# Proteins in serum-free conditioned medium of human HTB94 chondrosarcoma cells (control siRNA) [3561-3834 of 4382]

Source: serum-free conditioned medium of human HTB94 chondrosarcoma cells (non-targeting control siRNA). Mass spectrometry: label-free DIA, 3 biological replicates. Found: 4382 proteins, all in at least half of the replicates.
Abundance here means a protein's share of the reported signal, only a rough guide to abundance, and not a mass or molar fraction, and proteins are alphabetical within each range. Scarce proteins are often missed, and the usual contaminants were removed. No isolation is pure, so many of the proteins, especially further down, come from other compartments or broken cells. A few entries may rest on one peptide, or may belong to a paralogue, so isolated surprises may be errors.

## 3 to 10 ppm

| symbol | protein name | known location |
| --- | --- | --- |
| AARSD1 | Alanyl-tRNA editing protein Aarsd1 | cytoplasm |
| ABTB1 | Ankyrin repeat and BTB/POZ domain-containing protein 1 | cytoplasm |
| ACAA1 | 3-ketoacyl-CoA thiolase, peroxisomal | peroxisome |
| ACVR1 | Activin receptor type-1 | membrane |
| AKAP1 | A-kinase anchor protein 1, mitochondrial | mitochondrion |
| ALDH1L2 | Mitochondrial 10-formyltetrahydrofolate dehydrogenase | mitochondrion |
| ANXA4 | Annexin A4 | zymogen granule membrane |
| AP1G2 | AP-1 complex subunit gamma-like 2 | Golgi and cytoplasmic vesicle membrane |
| APOL2 | Apolipoprotein L2 | cytoplasm |
| ARAP1 | Arf-GAP with Rho-GAP domain, ANK repeat and PH domain-containing protein 1 | cytoplasm and Golgi |
| ARFGEF2 | Brefeldin A-inhibited guanine nucleotide-exchange protein 2 | cytoplasm and membrane |
| ARHGAP29 | Rho GTPase-activating protein 29 |  |
| ARHGDIB | Rho GDP-dissociation inhibitor 2 | cytoplasm and cytosol |
| ARID2 | AT-rich interactive domain-containing protein 2 | nucleus |
| ARL1 | ADP-ribosylation factor-like protein 1 | Golgi and membrane |
| ARL6IP1 | ADP-ribosylation factor-like protein 6-interacting protein 1 | endomembrane system and endoplasmic reticulum |
| ARL6IP4 | ADP-ribosylation factor-like protein 6-interacting protein 4 | nucleus and nucleolus |
| ARMC1 | Armadillo repeat-containing protein 1 | cytoplasm and mitochondrion |
| ARMH3 | Armadillo-like helical domain-containing protein 3 | Golgi and cytoplasm |
| ARPIN | Arpin | cell projection and lamellipodium |
| ARSB | Arylsulfatase B | lysosome and cell surface |
| ASMTL | Probable bifunctional dTTP/UTP pyrophosphatase/methyltransferase protein |  |
| ATAD3A | ATPase family AAA domain-containing protein 3A | mitochondrion |
| ATAD3B | ATPase family AAA domain-containing protein 3B | mitochondrion |
| BCL9L | B-cell CLL/lymphoma 9-like protein | nucleus |
| BDNF | Neurotrophic factor BDNF precursor form | secreted |
| BLOC1S1 | Biogenesis of lysosome-related organelles complex 1 subunit 1 | mitochondrion and cytoplasm |
| BRAP | BRCA1-associated protein | cytoplasm |
| BRD2 | Bromodomain-containing protein 2 | nucleus and chromosome |
| BRD8 | Bromodomain-containing protein 8 | nucleus |
| C2orf69 | Mitochondrial protein C2orf69 | mitochondrion |
| C3orf38 | Uncharacterized protein C3orf38 |  |
| C7orf25 | UPF0415 protein C7orf25 |  |
| CACNA2D1 | Voltage-dependent calcium channel subunit alpha-2/delta-1 | membrane and cell membrane |
| CAMK2B | Calcium/calmodulin-dependent protein kinase type II subunit beta | cytoplasm and cytoskeleton |
| CAMSAP2 | Calmodulin-regulated spectrin-associated protein 2 | cytoplasm and cytoskeleton |
| CASP4 | Caspase-4 | cytoplasm and cytosol |
| CCDC43 | Coiled-coil domain-containing protein 43 |  |
| CDC27 | Cell division cycle protein 27 homolog | nucleus and cytoplasm |
| CDK12 | Cyclin-dependent kinase 12 | nucleus |
| CDK4 | Cyclin-dependent kinase 4 | cytoplasm and nucleus |
| CGN | Cingulin | cell junction and tight junction |
| CHAMP1 | Chromosome alignment-maintaining phosphoprotein 1 | nucleus and chromosome |
| CHP1 | Calcineurin B homologous protein 1 | nucleus and cytoplasm |
| CHURC1 | Protein Churchill |  |
| CLPX | ATP-dependent clpX-like chaperone, mitochondrial | mitochondrion |
| CNOT2 | CCR4-NOT transcription complex subunit 2 | cytoplasm and nucleus |
| COASY | Bifunctional coenzyme A synthase | cytoplasm and mitochondrion |
| COG7 | Conserved oligomeric Golgi complex subunit 7 | Golgi |
| COL13A1 | Collagen alpha-1(XIII) chain | cell membrane and postsynaptic cell membrane |
| COMMD5 | COMM domain-containing protein 5 | cytoplasm and nucleus |
| CP | Ceruloplasmin | secreted |
| CRAT | Carnitine O-acetyltransferase | endoplasmic reticulum and peroxisome |
| CRP | C-reactive protein | secreted |
| CSF2 | Granulocyte-macrophage colony-stimulating factor | secreted |
| CSNK1G1 | Casein kinase I isoform gamma-1 | cytoplasm |
| CSTF2T | Cleavage stimulation factor subunit 2 tau variant | nucleus |
| CTU2 | Cytoplasmic tRNA 2-thiolation protein 2 | cytoplasm |
| DAAM1 | Disheveled-associated activator of morphogenesis 1 | cytoplasm and cytoskeleton |
| DCUN1D5 | DCN1-like protein 5 | nucleus and cytoplasm |
| DDR1 | Epithelial discoidin domain-containing receptor 1 | cell membrane and secreted |
| DDX47 | Probable ATP-dependent RNA helicase DDX47 | nucleus and nucleolus |
| DHRS11 | Dehydrogenase/reductase SDR family member 11 | secreted |
| DMD | Dystrophin | cell membrane and sarcolemma |
| DNAJA3 | DnaJ homolog subfamily A member 3, mitochondrial | mitochondrion and cytoplasm |
| DNAJB14 | DnaJ homolog subfamily B member 14 | endoplasmic reticulum and nucleus |
| DNAJC10 | DnaJ homolog subfamily C member 10 | endoplasmic reticulum |
| DXO | Decapping and exoribonuclease protein | nucleus |
| EHBP1L1 | EH domain-binding protein 1-like protein 1 | endosome |
| EHMT1 | Histone-lysine N-methyltransferase EHMT1 | nucleus and chromosome |
| EPB41 | Protein 4.1 | cytoplasm and cytoskeleton |
| ERCC4 | DNA repair endonuclease XPF | nucleus and chromosome |
| ESYT2 | Extended synaptotagmin-2 | cell membrane and endoplasmic reticulum |
| FABP6 | Gastrotropin | cytoplasm and membrane |
| FAM234A | Protein FAM234A | membrane |
| FAT4 | Protocadherin Fat 4 | membrane |
| FECH | Ferrochelatase, mitochondrial | mitochondrion |
| FJX1 | Four-jointed box protein 1 | secreted |
| FKBP7 | Peptidyl-prolyl cis-trans isomerase FKBP7 | endoplasmic reticulum |
| FSD1 | Fibronectin type III and SPRY domain-containing protein 1 | cytoplasm and cytoskeleton |
| FXR2 | RNA-binding protein FXR2 | cytoplasm and cytoplasmic ribonucleoprotein granule |
| GAK | Cyclin-G-associated kinase | cytoplasm and perinuclear region |
| GEMIN2 | Gem-associated protein 2 | nucleus and gem |
| GID8 | Glucose-induced degradation protein 8 homolog | cytoplasm and nucleus |
| GLE1 | mRNA export factor GLE1 | nucleus and cytoplasm |
| GLIPR2 | Golgi-associated plant pathogenesis-related protein 1 | Golgi |
| GNB4 | Guanine nucleotide-binding protein subunit beta-4 |  |
| GSTT2B | Glutathione S-transferase theta-2B | cytoplasm and cytosol |
| GTF2H5 | General transcription factor IIH subunit 5 | nucleus and cytoplasm |
| GTF3C2 | General transcription factor 3C polypeptide 2 | nucleus |
| HDDC2 | 5'-deoxynucleotidase HDDC2 |  |
| HEATR5A | HEAT repeat-containing protein 5A |  |
| HGFAC | Hepatocyte growth factor activator serine protease | secreted |
| HK2 | Hexokinase-2 | mitochondrion and cytoplasm |
| HM13 | Signal peptide peptidase | endoplasmic reticulum and membrane |
| HMGN2 | Non-histone chromosomal protein HMG-17 | nucleus and cytoplasm |
| HMGN4 | High mobility group nucleosome-binding domain-containing protein 4 | nucleus |
| HSD17B4 | Peroxisomal multifunctional enzyme type 2 | peroxisome |
| IBA57 | Iron-sulfur cluster assembly factor IBA57, mitochondrial | mitochondrion |
| IDH3B | Isocitrate dehydrogenase [NAD] subunit beta, mitochondrial | mitochondrion |
| IFIT3 | Interferon-induced protein with tetratricopeptide repeats 3 | cytoplasm and mitochondrion |
| ISM1 | Isthmin-1 | secreted |
| ITCH | E3 ubiquitin-protein ligase Itchy homolog | cell membrane and cytoplasm |
| JUP | Junction plakoglobin | cell junction and adherens junction |
| KIF13B | Kinesin-like protein KIF13B | cytoplasm and cytoskeleton |
| KLC2 | Kinesin light chain 2 | cytoplasm and cytoskeleton |
| KMT2A | Histone-lysine N-methyltransferase 2A | nucleus |
| LAGE3 | EKC/KEOPS complex subunit LAGE3 | cytoplasm and nucleus |
| LIMD1 | LIM domain-containing protein 1 | cytoplasm and nucleus |
| LIN28B | Protein lin-28 homolog B | nucleus and nucleolus |
| LRG1 | Leucine-rich alpha-2-glycoprotein | secreted |
| LRPAP1 | Alpha-2-macroglobulin receptor-associated protein | rough endoplasmic reticulum lumen and endoplasmic reticulum |
| MAD1L1 | Mitotic spindle assembly checkpoint protein MAD1 | nucleus and chromosome |
| MAGEA1 | Melanoma-associated antigen 1 | cytoplasm and nucleus |
| MAP3K7 | Mitogen-activated protein kinase kinase kinase 7 | cytoplasm and cell membrane |
| MCRIP1 | Mapk-regulated corepressor-interacting protein 1 | nucleus and cytoplasm |
| MED15 | Mediator of RNA polymerase II transcription subunit 15 | cytoplasm and nucleus |
| MEN1 | Menin | nucleus |
| MICALL2 | MICAL-like protein 2 | cell membrane and cell junction |
| MIER1 | Mesoderm induction early response protein 1 | nucleus and cytoplasm |
| MIOS | GATOR2 complex protein MIOS | lysosome |
| MLH1 | DNA mismatch repair protein Mlh1 | nucleus and chromosome |
| MNS1 | Meiosis-specific nuclear structural protein 1 | nucleus and cytoplasm |
| MOSPD2 | Motile sperm domain-containing protein 2 | endoplasmic reticulum |
| MRPS6 | Small ribosomal subunit protein bS6m | mitochondrion |
| MTM1 | Myotubularin | cytoplasm and cell membrane |
| MVK | Mevalonate kinase | cytoplasm and peroxisome |
| MYO1B | Unconventional myosin-Ib |  |
| NAA30 | N-alpha-acetyltransferase 30 | cytoplasm and nucleus |
| NAF1 | H/ACA ribonucleoprotein complex non-core subunit NAF1 | cytoplasm and nucleus |
| NCAPH | Condensin complex subunit 2 | nucleus and cytoplasm |
| NDUFA2 | NADH dehydrogenase [ubiquinone] 1 alpha subcomplex subunit 2 | mitochondrion |
| NDUFS1 | NADH-ubiquinone oxidoreductase 75 kDa subunit, mitochondrial | mitochondrion |
| NDUFS4 | NADH dehydrogenase [ubiquinone] iron-sulfur protein 4, mitochondrial | mitochondrion |
| NDUFS6 | NADH dehydrogenase [ubiquinone] iron-sulfur protein 6, mitochondrial | mitochondrion |
| NECTIN3 | Nectin-3 | cell membrane and postsynaptic cell membrane |
| NEDD1 | Protein NEDD1 | cytoplasm and cytoskeleton |
| NFATC2IP | NFATC2-interacting protein | nucleus and cytoplasm |
| NFIC | Nuclear factor 1 C-type | nucleus |
| NHEJ1 | Non-homologous end-joining factor 1 | nucleus and chromosome |
| NHLRC3 | NHL repeat-containing protein 3 | secreted |
| NOC3L | Nucleolar complex protein 3 homolog | nucleus and nucleolus |
| NPC1 | NPC intracellular cholesterol transporter 1 | late endosome membrane and lysosome |
| NPTXR | Neuronal pentraxin receptor | membrane |
| NUDT12 | NAD-capped RNA hydrolase NUDT12 | cytoplasm and peroxisome |
| NUP160 | Nuclear pore complex protein Nup160 | nucleus and nuclear pore complex |
| NUP188 | Nucleoporin NUP188 | nucleus and nuclear pore complex |
| NXF1 | Nuclear RNA export factor 1 | nucleus and nucleoplasm |
| NXN | Nucleoredoxin | cytoplasm and cytosol |
| ORM1 | Alpha-1-acid glycoprotein 1 | secreted |
| OTUD4 | OTU domain-containing protein 4 | cytoplasm and nucleus |
| OTULIN | Ubiquitin thioesterase otulin | cytoplasm |
| PAN2 | PAN2-PAN3 deadenylation complex catalytic subunit PAN2 | cytoplasm and p-body |
| PARD3 | Partitioning defective 3 homolog | cytoplasm and endomembrane system |
| PARG | Poly(ADP-ribose) glycohydrolase | nucleus and cytoplasm |
| PARP14 | Protein mono-ADP-ribosyltransferase PARP14 | nucleus and cytoplasm |
| PARP4 | Protein mono-ADP-ribosyltransferase PARP4 | cytoplasm and nucleus |
| PARVB | Beta-parvin | cell junction and focal adhesion |
| PCDH12 | Protocadherin-12 | cell membrane and cell junction |
| PDCD11 | Protein RRP5 homolog | nucleus and nucleolus |
| PDRG1 | p53 and DNA damage-regulated protein 1 | cytoplasm |
| PGLYRP2 | N-acetylmuramoyl-L-alanine amidase | secreted and membrane |
| PHACTR4 | Phosphatase and actin regulator 4 | cytoplasm and cell projection |
| PHB2 | Prohibitin-2 | mitochondrion and cytoplasm |
| PHLDB1 | Pleckstrin homology-like domain family B member 1 |  |
| PI4KB | Phosphatidylinositol 4-kinase beta | endomembrane system and mitochondrion |
| PIP4K2A | Phosphatidylinositol 5-phosphate 4-kinase type-2 alpha | cell membrane and nucleus |
| PIP4K2C | Phosphatidylinositol 5-phosphate 4-kinase type-2 gamma | endoplasmic reticulum and cytoplasm |
| PLXNA1 | Plexin-A1 | cell membrane |
| PMVK | Phosphomevalonate kinase | cytoplasm and cytosol |
| PNISR | Arginine/serine-rich protein PNISR | nucleus |
| POLA1 | DNA polymerase alpha catalytic subunit | nucleus and cytoplasm |
| POLD2 | DNA polymerase delta subunit 2 | nucleus |
| POLDIP3 | Polymerase delta-interacting protein 3 | nucleus and cytoplasm |
| POLR1E | DNA-directed RNA polymerase I subunit RPA49 | nucleus and nucleolus |
| POLR3B | DNA-directed RNA polymerase III subunit RPC2 | nucleus and cytoplasm |
| POLR3C | DNA-directed RNA polymerase III subunit RPC3 | nucleus |
| POLR3F | DNA-directed RNA polymerase III subunit RPC6 | nucleus |
| PPAN | Suppressor of SWI4 1 homolog | nucleus and nucleolus |
| PPCDC | Phosphopantothenoylcysteine decarboxylase |  |
| PPIG | Peptidyl-prolyl cis-trans isomerase G | nucleus |
| PRKAR2B | cAMP-dependent protein kinase type II-beta regulatory subunit | cytoplasm and cell membrane |
| PTGES2 | Prostaglandin E synthase 2 | Golgi and cytoplasm |
| PUS3 | tRNA pseudouridine(38/39) synthase | nucleus |
| PWP2 | Periodic tryptophan protein 2 homolog | nucleus and nucleolus |
| Q6ZSR9 | Uncharacterized protein FLJ45252 |  |
| RAB5B | Ras-related protein Rab-5B | cell membrane and early endosome membrane |
| RAB8B | Ras-related protein Rab-8B | cell membrane and cytoplasmic vesicle |
| RAD9A | Cell cycle checkpoint control protein RAD9A | nucleus |
| RAP2B | Ras-related protein Rap-2b | recycling endosome membrane |
| RBBP6 | E3 ubiquitin-protein ligase RBBP6 | nucleus and nucleolus |
| RBM12B | RNA-binding protein 12B |  |
| RCOR3 | REST corepressor 3 | nucleus |
| RFC4 | Replication factor C subunit 4 | nucleus |
| RFX1 | MHC class II regulatory factor RFX1 | nucleus |
| RGPD1/RGPD2 | RANBP2-like and GRIP domain-containing protein 1 |  |
| RGS20 | Regulator of G-protein signaling 20 | membrane and nucleus |
| RLIG1 | RNA ligase 1 |  |
| RNF126 | E3 ubiquitin-protein ligase RNF126 | cytoplasm and nucleus |
| RPAP1 | RNA polymerase II-associated protein 1 | nucleus |
| RPL22L1 | Ribosomal protein eL22-like |  |
| RSPRY1 | RING finger and SPRY domain-containing protein 1 | secreted |
| SAMD9 | Sterile alpha motif domain-containing protein 9 | cytoplasm |
| SAMHD1 | Deoxynucleoside triphosphate triphosphohydrolase SAMHD1 | nucleus and chromosome |
| SCG2 | Secretogranin-2 | secreted |
| SCN11A | Sodium channel protein type 11 subunit alpha | cell membrane |
| SEC14L2 | SEC14-like protein 2 | cytoplasm and nucleus |
| SEL1L | Protein sel-1 homolog 1 | endoplasmic reticulum |
| SEMA4C | Semaphorin-4C | postsynaptic density membrane and cytoplasmic vesicle |
| SH3BGRL2 | SH3 domain-binding glutamic acid-rich-like protein 2 | nucleus |
| SH3GLB2 | Endophilin-B2 | cytoplasm |
| SIRT3 | NAD-dependent protein deacetylase sirtuin-3, mitochondrial | mitochondrion |
| SKIC2 | Superkiller complex protein 2 | nucleus and cytoplasm |
| SLC7A1 | High affinity cationic amino acid transporter 1 | cell membrane |
| SMCHD1 | Structural maintenance of chromosomes flexible hinge domain-containing protein 1 | chromosome |
| SPATS2 | Spermatogenesis-associated serine-rich protein 2 | cytoplasm |
| SPC25 | Kinetochore protein Spc25 | nucleus and chromosome |
| SS18 | Protein SSXT | nucleus |
| SSNA1 | Microtubule nucleation factor SSNA1 | nucleus and cytoplasm |
| SSR4 | Translocon-associated protein subunit delta | endoplasmic reticulum |
| STEEP1 | STING ER exit protein | cytoplasm and endoplasmic reticulum |
| STRBP | Spermatid perinuclear RNA-binding protein | cytoplasm |
| STX18 | Syntaxin-18 | endoplasmic reticulum and Golgi |
| STXBP2 | Syntaxin-binding protein 2 |  |
| STXBP3 | Syntaxin-binding protein 3 | cytoplasm and cytosol |
| SUMF1 | Formylglycine-generating enzyme | endoplasmic reticulum |
| SUOX | Sulfite oxidase, mitochondrial | mitochondrion |
| SURF6 | Surfeit locus protein 6 | nucleus and nucleoplasm |
| TAPBP | Tapasin | endoplasmic reticulum |
| TBC1D15 | TBC1 domain family member 15 | cytoplasm |
| TBC1D17 | TBC1 domain family member 17 | cytoplasmic vesicle and autophagosome |
| TEX11 | Testis-expressed protein 11 | chromosome |
| TFB2M | Dimethyladenosine transferase 2, mitochondrial | mitochondrion |
| TGFB1I1 | Transforming growth factor beta-1-induced transcript 1 protein | cell junction and focal adhesion |
| THADA | tRNA (32-2'-O)-methyltransferase regulator THADA |  |
| THOC6 | THO complex subunit 6 | nucleus |
| TIMM10 | Mitochondrial import inner membrane translocase subunit Tim10 | mitochondrion |
| TK1 | Thymidine kinase, cytosolic | cytoplasm |
| TM9SF3 | Transmembrane 9 superfamily member 3 | membrane |
| TMED8 | Protein TMED8 |  |
| TMEM33 | Transmembrane protein 33 | endoplasmic reticulum and melanosome |
| TMLHE | Trimethyllysine dioxygenase, mitochondrial | mitochondrion |
| TNPO2 | Transportin-2 | cytoplasm and nucleus |
| TNRC6B | Trinucleotide repeat-containing gene 6B protein | cytoplasm and p-body |
| TOE1 | Target of EGR1 protein 1 | nucleus and nucleolus |
| TOMM20 | Mitochondrial import receptor subunit TOM20 homolog | mitochondrion |
| TP53RK | EKC/KEOPS complex subunit TP53RK | cytoplasm and nucleus |
| TRIP13 | Pachytene checkpoint protein 2 homolog |  |
| TRMT11 | tRNA (guanine(10)-N(2))-methyltransferase TRMT11 | cytoplasm |
| TRMT61A | tRNA (adenine(58)-N(1))-methyltransferase catalytic subunit TRMT61A | nucleus |
| TRRAP | Transformation/transcription domain-associated protein | nucleus |
| TTYH3 | Protein tweety homolog 3 | cell membrane |
| TUBB4A | Tubulin beta-4A chain | cytoplasm and cytoskeleton |
| TUBGCP3 | Gamma-tubulin complex component 3 | cytoplasm and cytoskeleton |
| TUSC2 | Tumor suppressor candidate 2 |  |
| TXNDC15 | Thioredoxin domain-containing protein 15 | cell projection and cilium membrane |
| UBASH3A | Ubiquitin-associated and SH3 domain-containing protein A | cytoplasm and nucleus |
| UBASH3B | Ubiquitin-associated and SH3 domain-containing protein B | cytoplasm and nucleus |
| UBE2E1 | Ubiquitin-conjugating enzyme E2 E1 | nucleus |
| UBE4B | Ubiquitin conjugation factor E4 B | cytoplasm and nucleus |
| UBL5 | Ubiquitin-like protein 5 | cytoplasm and nucleus |
| UQCRC1 | Cytochrome b-c1 complex subunit 1, mitochondrial | mitochondrion |
| VIPAS39 | Spermatogenesis-defective protein 39 homolog | cytoplasm and cytoplasmic vesicle |
| VPS16 | Vacuolar protein sorting-associated protein 16 homolog | late endosome membrane and lysosome |
| WASHC5 | WASH complex subunit 5 | cytoplasm and cytosol |
| WDR37 | WD repeat-containing protein 37 | cytoplasm and nucleus |
| WDR83 | WD repeat domain-containing protein 83 | cytoplasm and lysosome |
| WDSUB1 | WD repeat, SAM and U-box domain-containing protein 1 |  |
| WIPI2 | WD repeat domain phosphoinositide-interacting protein 2 | preautophagosomal structure membrane |
| WWP2 | NEDD4-like E3 ubiquitin-protein ligase WWP2 | nucleus |
| XXYLT1 | Xyloside xylosyltransferase 1 | endoplasmic reticulum |
| YTHDF1 | YTH domain-containing family protein 1 | cytoplasm and p-body |
| ZFYVE19 | Abscission/NoCut checkpoint regulator | cytoplasm and cytoskeleton |
| ZNF787 | Zinc finger protein 787 | nucleus |